Homo sapiens NSFL1 cofactor p47 (NSFL1C) (entries 1 to 285 of 1143)

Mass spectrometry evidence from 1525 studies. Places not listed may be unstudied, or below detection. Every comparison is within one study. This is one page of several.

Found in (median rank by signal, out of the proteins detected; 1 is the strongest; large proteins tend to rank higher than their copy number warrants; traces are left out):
* skull bone marrow  rank 98 of 4300 (1 study)
* mammary xenograft tumor (Homo sapiens with Mus musculus)  rank 150 of 8100 (1 study)
* iPSC-derived retinal pigment epithelium  rank 190 of 7600 (1 study)
* vertebra bone marrow  rank 170 of 5400 (1 study)
* VL-17A cells  rank 190 of 6100 (1 study)
* pelvis bone marrow  rank 190 of 5500 (1 study)
* vertebra  rank 200 of 5700 (1 study)
* SCC61 cells  rank 160 of 3300 (1 study)
* urothelial tumor cells  rank 210 of 3700 (1 study)
* 2-cell embryo  rank 270 of 6100 (1 study)
* germinal vesicle oocytes  rank 280 of 6000 (1 study)
* HUVEC-CS cells  rank 290 of 5900 (1 study)
* cultured breast cell line  rank 330 of 6900 (1 study)
* EA.hy926 cells  rank 360 of 7900 (2 studies, 280 to 430)
* pelvis  rank 300 of 5400 (1 study)
* HGEK-16 gingival keratinocytes (Homo sapiens with Aggregatibacter aphrophilus)  rank 240 of 3300 (1 study)
* urothelial tumoroids  rank 270 of 3800 (1 study)
* retinal pigment epithelium  rank 380 of 7100 (1 study)
* red blood cells  rank 100 of 550 (7 studies, 73 to 170)
* motor cortex  rank 250 of 3000 (1 study)
* B cells  rank 250 of 2900 (3 studies, 190 to 400)
* stem cell-derived islets  rank 330 of 4700 (1 study)
* GAMG cells  rank 410 of 7000 (2 studies, 280 to 540)
* LX-2 cells  rank 420 of 7300 (2 studies, 340 to 500)
* HGEK-16 gingival keratinocytes (Homo sapiens with Aggregatibacter aphrophilus with Aggregatibacter actinomycetemcomitans)  rank 290 of 3300 (1 study)
* HGEK-16 gingival keratinocytes (Homo sapiens with Aggregatibacter actinomycetemcomitans)  rank 290 of 3300 (1 study)
* Huh7 cells (Homo sapiens with SARS coronavirus)  rank 400 of 6500 (1 study)
* reticulocytes  rank 170 of 1200 (1 study)
* SW480 and SW620 cells  rank 310 of 3700 (1 study)
* anterior lens capsule  rank 390 of 5500 (1 study)
* Patu-T cells  rank 280 of 2800 (1 study)
* buccal epithelial cells  rank 110 of 440 (1 study)
* HGEK-16 gingival keratinocytes  rank 300 of 3100 (1 study)
* colon cancer cells  rank 430 of 6100 (1 study)
* embryoid bodies  rank 470 of 7200 (1 study)
* iPSC-derived dopaminergic neurons  rank 530 of 8800 (1 study)
* medulloblastoma tumor  rank 520 of 8300 (1 study)
* lentoid bodies  rank 550 of 8700 (1 study)
* midbrain organoids  rank 390 of 4400 (2 studies, 210 to 570)
* HEK293A cells  rank 390 of 4400 (1 study)
* PSN1 cells  rank 560 of 8900 (1 study)
* mobilized peripheral blood CD34+ cells  rank 550 of 8300 (1 study)
* PC-3 cells  rank 460 of 5800 (10 studies, middle half 380 to 760)
* pericytes (Homo sapiens with Severe acute respiratory syndrome coronavirus 2)  rank 490 of 6500 (1 study)
* telencephalic organoids  rank 470 of 5900 (1 study)
* lymphoma cell lines  rank 580 of 9100 (1 study)
* blastocyst  rank 470 of 5800 (1 study)
* Huh7 cells (Homo sapiens with Severe acute respiratory syndrome coronavirus 2)  rank 470 of 5900 (2 studies, 260 to 680)
* cortical organoids  rank 430 of 4800 (5 studies, 280 to 840)
* BeWo b30 cells  rank 390 of 4000 (1 study)
* melanoma  rank 530 of 7300 (3 studies, 390 to 850)
* neurons  rank 480 of 5800 (1 study)
* naive B cells  rank 360 of 3300 (2 studies, 190 to 540)
* 451Lu cells  rank 400 of 4000 (1 study)
* oocytes  rank 280 of 1900 (1 study)
* ECRF24 cells  rank 370 of 3300 (1 study)
* double-positive cells  rank 490 of 5800 (1 study)
* UT-7 cells  rank 500 of 5900 (1 study)
* melanoma tumor  rank 340 of 2700 (1 study)
* myoblasts (Homo sapiens with Zika virus)  rank 380 of 3300 (1 study)
* LS1034 cells  rank 600 of 7900 (1 study)
* medulloblastoma  rank 600 of 7700 (2 studies, 510 to 680)
* osteosarcoma cells  rank 570 of 7100 (1 study)
* pericytes (Homo sapiens with Human immunodeficiency virus 1 with Severe acute respiratory syndrome coronavirus 2)  rank 550 of 6500 (1 study)
* MAST109 cells  rank 640 of 8700 (1 study)
* TT cells  rank 620 of 8100 (1 study)
* spleen  rank 400 of 3200 (1 study)
* A549 cells (Homo sapiens with Influenza A virus)  rank 590 of 7100 (4 studies, 330 to 1100)
* kidney tubules  rank 500 of 5000 (1 study)
* Panc-1 cells  rank 530 of 5600 (8 studies, middle half 400 to 640)
* ABC-1 cells  rank 410 of 3300 (1 study)
* HCC38 cells  rank 220 of 960 (1 study)
* neural retina  rank 200 of 810 (1 study)
* SK-OV-3 cells  rank 420 of 3400 (6 studies, 110 to 910)
* LNCaP AI cells  rank 590 of 6700 (1 study)
* PANC-1 and stellate cell co-culture  rank 340 of 2200 (1 study)
* JeKo-1 cells  rank 540 of 5500 (1 study)
* peripheral blood mononuclear cells  rank 560 of 5900 (5 studies, 280 to 810)
* SW1463 cells  rank 680 of 8600 (1 study)
* inner foreskin  rank 180 of 580 (1 study)
* bronchial epithelial cells (Homo sapiens with Severe acute respiratory syndrome-related coronavirus)  rank 540 of 5400 (1 study)
* neural stem cell spheroids  rank 380 of 2600 (1 study)
* KCNR cells  rank 690 of 8700 (1 study)
* outer foreskin  rank 180 of 600 (1 study)
* T-REx-293 cells  rank 630 of 7100 (2 studies, 580 to 680)
* iPSC-derived neuronal cells  rank 650 of 7600 (1 study)
* giant cell tumor of bone cells  rank 630 of 7000 (1 study)
* leukemic stem/progenitor cells  rank 670 of 7800 (1 study)
* RCC4 cells  rank 600 of 6300 (1 study)
* A1847 cells  rank 500 of 4400 (1 study)
* U937 cells  rank 550 of 5400 (6 studies, 300 to 820)
* bone marrow reticulocytes  rank 320 of 1700 (1 study)
* H1975 cells  rank 420 of 3000 (1 study)
* SNU-423 cells  rank 620 of 6600 (1 study)
* MDA-MB-436 cells  rank 310 of 1600 (1 study)
* Mast97 cells  rank 710 of 8700 (1 study)
* skin-derived mast cells  rank 490 of 4100 (1 study)
* SKOV3-IP1 cells  rank 610 of 6300 (1 study)
* SK-MEL-28 cells  rank 640 of 7000 (2 studies, 420 to 860)
* Huh7 cells  rank 620 of 6500 (14 studies, middle half 470 to 880)
* SK-MEL-239 cells  rank 530 of 4700 (1 study)
* striatum  rank 220 of 840 (1 study)
* PL-21 cells  rank 590 of 5700 (1 study)
* NT2-D1 cells  rank 540 of 4800 (1 study)
* cerebral organoids  rank 570 of 5400 (9 studies, middle half 400 to 990)
* U1 cells (Homo sapiens with Human immunodeficiency virus 1)  rank 630 of 6400 (1 study)
* KG-1 cells  rank 620 of 6000 (1 study)
* iPSC-derived myoblasts  rank 600 of 5700 (1 study)
* A549 cells (Homo sapiens with Influenza B virus)  rank 580 of 5300 (1 study)
* bronchial epithelial cells (Homo sapiens with Severe acute respiratory syndrome coronavirus 2)  rank 580 of 5400 (1 study)
* subplate  rank 230 of 830 (1 study)
* HBEC3-KT cells  rank 540 of 4600 (1 study)
* C3A cells  rank 470 of 3400 (1 study)
* CHME3 cells  rank 500 of 3800 (1 study)
* A549 cells  rank 640 of 6200 (32 studies, middle half 450 to 900)
* blood  rank 220 of 760 (2 studies, 180 to 270)
* UM-UC-3 cells  rank 530 of 4100 (2 studies, 290 to 760)
* B-ALL cells  rank 350 of 1800 (1 study)
* pluripotent stem cell-derived neurons  rank 520 of 4100 (1 study)
* colorectal cancer organoids  rank 650 of 6200 (3 studies, 380 to 1100)
* cartilage chondrocytes  rank 460 of 3100 (1 study)
* 1321N1 cells  rank 870 of 11000 (1 study)
* 293T cells (Homo sapiens with Severe acute respiratory syndrome coronavirus 2)  rank 730 of 7600 (1 study)
* A549-hACE2 cells  rank 690 of 6700 (1 study)
* A549-hACE2 cells (Homo sapiens with Severe acute respiratory syndrome coronavirus 2)  rank 690 of 6700 (1 study)
* HPDE cells  rank 430 of 2500 (1 study)
* BT-549 cells  rank 650 of 5900 (4 studies, 580 to 770)
* lateral ganglionic eminence  rank 240 of 770 (1 study)
* MFM223 and MDA-MB-231 cells  rank 710 of 6900 (1 study)
* H1299 cells  rank 730 of 7300 (3 studies, 260 to 880)
* JHOC-5 cells  rank 710 of 6900 (2 studies, 640 to 770)
* dorsal subventricular zone  rank 240 of 770 (1 study)
* Caki-2 cells  rank 390 of 2100 (2 studies, 360 to 420)
* induced neurons  rank 660 of 5900 (5 studies, 540 to 1000)
* cultured cancer cells  rank 780 of 8300 (1 study)
* OE33 cells  rank 580 of 4600 (2 studies, 550 to 610)
* hESC-derived organoids  rank 730 of 7200 (1 study)
* A431 cells  rank 680 of 6200 (4 studies, 510 to 880)
* SET-2 cells  rank 670 of 5900 (1 study)
* NT2 cells  rank 680 of 6100 (2 studies, 330 to 1000)
* HCC827 cells  rank 590 of 4500 (2 studies, 560 to 610)
* lung microvascular endothelial cells  rank 590 of 4600 (1 study)
* medial ganglionic eminence  rank 240 of 760 (1 study)
* KG-1a cells  rank 680 of 6000 (1 study)
* skeletal muscle organoids  rank 270 of 920 (1 study)
* OVCAR-8 cells  rank 690 of 6000 (3 studies, 420 to 970)
* MNT-1 cells  rank 670 of 5800 (2 studies, 550 to 800)
* CD34+ hematopoietic stem/progenitor cells  rank 740 of 7000 (1 study)
* skin tumor  rank 720 of 6500 (1 study)
* epidermis of skin equivalent  rank 540 of 3700 (1 study)
* glioblastoma stem cells  rank 520 of 3400 (1 study)
* SeAx cells  rank 530 of 3500 (1 study)
* Expi293F cells  rank 520 of 3400 (1 study)
* chorionic villus  rank 230 of 680 (1 study)
* CFPAC-1 cells  rank 420 of 2200 (2 studies, 390 to 450)
* AC16 cells (Homo sapiens with Severe acute respiratory syndrome coronavirus 2)  rank 600 of 4400 (1 study)
* SCC13 cells  rank 600 of 4400 (1 study)
* jejunal enterocytes  rank 710 of 6200 (1 study)
* chronic lymphocytic leukemia cells  rank 560 of 3800 (3 studies, 520 to 590)
* NCI-H1975 cells  rank 670 of 5500 (2 studies, 530 to 820)
* A549 cells (Homo sapiens with Simian adenovirus Y25 with Severe acute respiratory syndrome coronavirus 2)  rank 730 of 6400 (1 study)
* articular chondrocytes  rank 770 of 7200 (1 study)
* HCA2 fibroblasts  rank 400 of 2000 (1 study)
* QBI-293 cells  rank 760 of 7000 (1 study)
* Huh7 cells (Homo sapiens with Zika virus)  rank 390 of 1800 (1 study)
* metastatic tumor  rank 420 of 2100 (1 study)
* RPTEC/TERT1 cells  rank 530 of 3300 (2 studies, 430 to 630)
* NCI-H1650 cells  rank 530 of 3300 (1 study)
* JSQ-3 cells  rank 530 of 3300 (1 study)
* A2780 cells  rank 720 of 6100 (4 studies, 400 to 1600)
* cerebellar white matter  rank 280 of 890 (1 study)
* jejunal mucosa  rank 750 of 6400 (1 study)
* H1688 cells  rank 440 of 2200 (1 study)
* EBC-1 cells  rank 660 of 5000 (2 studies, 340 to 990)
* brain microvascular endothelial cells  rank 660 of 4900 (5 studies, 490 to 710)
* Huh-7 Lunet cells  rank 490 of 2700 (1 study)
* HMEC-1 cells  rank 540 of 3300 (1 study)
* neural stem cells  rank 860 of 8400 (2 studies, 690 to 1000)
* PC-3 and PC-3M cells  rank 480 of 2600 (1 study)
* DAOY cells  rank 730 of 5900 (2 studies, 440 to 1000)
* BxPC-3 cells  rank 550 of 3300 (3 studies, 540 to 630)
* pancreatic neuroendocrine neoplasm  rank 790 of 7000 (1 study)
* nasal epithelium ALI culture  rank 620 of 4300 (1 study)
* Huh7 cells (Homo sapiens with Poliovirus)  rank 400 of 1800 (1 study)
* iPSC-derived midbrain progenitor cells  rank 780 of 6700 (1 study)
* ACHN cells  rank 560 of 3400 (1 study)
* pancreatic cancer cell lines  rank 570 of 3500 (1 study)
* Kasumi-1 cells  rank 650 of 4500 (3 studies, 590 to 1100)
* microglia  rank 820 of 7200 (1 study)
* myoblasts  rank 500 of 2700 (2 studies, 410 to 600)
* dermal microvascular endothelial cells  rank 800 of 6700 (2 studies, 450 to 1100)
* OPM-2 cells  rank 880 of 8100 (1 study)
* U-87 MG cells  rank 840 of 7400 (3 studies, 750 to 2600)
* breast cell lines  rank 470 of 2300 (1 study)
* JJN-3 cells  rank 900 of 8400 (1 study)
* A549 cells (Homo sapiens with Severe acute respiratory syndrome coronavirus 2)  rank 620 of 4100 (4 studies, 400 to 950)
* differentiated neurons  rank 560 of 3200 (1 study)
* ME-1 cells  rank 750 of 5800 (1 study)
* soleus muscle  rank 670 of 4700 (2 studies, 550 to 790)
* nasal epithelium ALI culture (Homo sapiens with Severe acute respiratory syndrome coronavirus 2)  rank 650 of 4300 (1 study)
* right atrium  rank 710 of 5200 (2 studies, 610 to 820)
* OV81.2 cells  rank 840 of 7200 (1 study)
* SIG-M5 cells  rank 750 of 5800 (1 study)
* DKFZ-BT40 cells  rank 740 of 5600 (1 study)
* MUTZ-3 cells  rank 640 of 4200 (1 study)
* LP-1 cells  rank 900 of 8100 (1 study)
* low-grade serous ovarian carcinoma cell lines  rank 740 of 5500 (1 study)
* SW48 cells  rank 580 of 3400 (1 study)
* bronchial epithelial cells  rank 600 of 3700 (3 studies, 470 to 1100)
* Caco-2 cells (Homo sapiens with Severe acute respiratory syndrome coronavirus 2)  rank 710 of 5100 (4 studies, 560 to 1500)
* pancreatic tumor epithelium  rank 560 of 3200 (1 study)
* adrenal gland  rank 790 of 6300 (3 studies, 600 to 1200)
* HepG2 cells  rank 760 of 5800 (21 studies, middle half 490 to 1100)
* tumor interstitial fluid  rank 370 of 1400 (2 studies, 320 to 420)
* CaOV3 cells  rank 710 of 5000 (1 study)
* U2OS cells  rank 710 of 5000 (19 studies, middle half 480 to 1100)
* Mono-Mac-6 cells  rank 780 of 6000 (1 study)
* skin dermal-epidermal junction  rank 310 of 920 (1 study)
* induced pluripotent stem cells  rank 840 of 7000 (20 studies, middle half 670 to 1000)
* Panc 10.05 cells  rank 750 of 5500 (1 study)
* bladder cancer cell lines  rank 710 of 4900 (1 study)
* U251 cells  rank 750 of 5400 (3 studies, 340 to 990)
* A549-ACE2 cells  rank 760 of 5700 (3 studies, 390 to 920)
* ERα-CALUX cells  rank 700 of 4700 (1 study)
* premotor cortex  rank 620 of 3700 (1 study)
* A549-ACE2 cells (Homo sapiens with Severe acute respiratory syndrome-related coronavirus)  rank 770 of 5700 (1 study)
* trophoblast stem cells  rank 730 of 5200 (2 studies, 540 to 930)
* glioblastoma tumor  rank 570 of 3100 (1 study)
* bone marrow plasma cells  rank 720 of 4900 (2 studies, 640 to 800)
* PLB-985 cells  rank 790 of 5900 (1 study)
* C-28/I2 cells  rank 630 of 3800 (1 study)
* BT-20 cells  rank 800 of 6000 (2 studies, 640 to 960)
* H9 embryonic stem cells  rank 700 of 4600 (1 study)
* NB1 cells  rank 940 of 8300 (2 studies, 790 to 1100)
* SK-MEL-147 cells  rank 920 of 8000 (1 study)
* A549-ACE2 cells (Homo sapiens with Severe acute respiratory syndrome coronavirus 2)  rank 780 of 5700 (3 studies, 370 to 910)
* cholangiocytes  rank 900 of 7500 (1 study)
* Ewing sarcoma cells  rank 890 of 7300 (1 study)
* dental pulp stem cells  rank 690 of 4400 (1 study)
* spinal cord  rank 300 of 820 (1 study)
* CCRF-CEM cells  rank 630 of 3600 (1 study)
* testis  rank 650 of 3900 (2 studies, 600 to 700)
* pericytes  rank 840 of 6500 (1 study)
* HCT116 cells  rank 750 of 5100 (34 studies, middle half 620 to 880)
* liver spheroids  rank 810 of 5900 (1 study)
* neural progenitor cells  rank 800 of 5700 (5 studies, 490 to 940)
* HK-2 cells (Homo sapiens with Severe acute respiratory syndrome coronavirus 2)  rank 690 of 4300 (1 study)
* MCF7 and T47D cells  rank 910 of 7400 (1 study)
* A375R cells  rank 800 of 5600 (1 study)
* Jurkat cells  rank 800 of 5600 (19 studies, middle half 700 to 1100)
* kidney endothelial cells  rank 980 of 8500 (1 study)
* AsPC-1 cells  rank 670 of 4000 (3 studies, 650 to 1400)
* OE19 cells  rank 610 of 3200 (1 study)
* IGROV1 cells  rank 770 of 5200 (1 study)
* MM.1S cells  rank 800 of 5600 (8 studies, middle half 640 to 930)
* BT40 cells  rank 730 of 4600 (1 study)
* DKFZ-BT66 cells  rank 820 of 5700 (1 study)
* neuroepithelial stem cells  rank 610 of 3200 (1 study)
* pancreatic ductal adenocarcinoma cells  rank 410 of 1400 (1 study)
* left atrium  rank 780 of 5300 (1 study)
* dermal lymphatic endothelial cells  rank 740 of 4600 (1 study)
* jejunal enteroids  rank 890 of 6700 (1 study)
* A375 cells  rank 820 of 5800 (15 studies, middle half 710 to 1200)
* MRC-5 cells (Homo sapiens with Simian adenovirus Y25 with Severe acute respiratory syndrome coronavirus 2)  rank 830 of 5900 (1 study)
* choroid plexus organoids  rank 860 of 6300 (1 study)
* Capan-2 cells  rank 530 of 2400 (3 studies, 460 to 650)
* HaCaT cells (Homo sapiens with Human alphaherpesvirus 1)  rank 830 of 5800 (1 study)
* rectal cancer  rank 690 of 4000 (1 study)
* hepatic progenitor cells  rank 640 of 3400 (1 study)
* HaCaT cells  rank 510 of 2200 (10 studies, middle half 420 to 630)
* gastric cancer cell lines  rank 950 of 7500 (1 study)
* MM6 cells  rank 850 of 5900 (1 study)
* HPAF-II cells  rank 570 of 2700 (3 studies, 540 to 710)
* cultured adipocytes  rank 850 of 6000 (1 study)
* SD-1 cells  rank 840 of 5700 (1 study)
* PL45 cells  rank 550 of 2500 (1 study)
* SW480 cells  rank 890 of 6500 (9 studies, middle half 820 to 1000)
* granulosa cells  rank 700 of 4000 (4 studies, 700 to 1300)
* luminal progenitor cells  rank 850 of 5800 (1 study)
* endothelial colony forming cells  rank 1000 of 8300 (1 study)
* lung endothelial cells  rank 1000 of 8500 (1 study)
* cardiac endothelial cells  rank 1000 of 8400 (1 study)
* HUVEC  rank 870 of 6000 (7 studies, 410 to 1100)
* myotubes  rank 560 of 2500 (3 studies, 430 to 1200)
* EOL-1 cells  rank 860 of 5900 (1 study)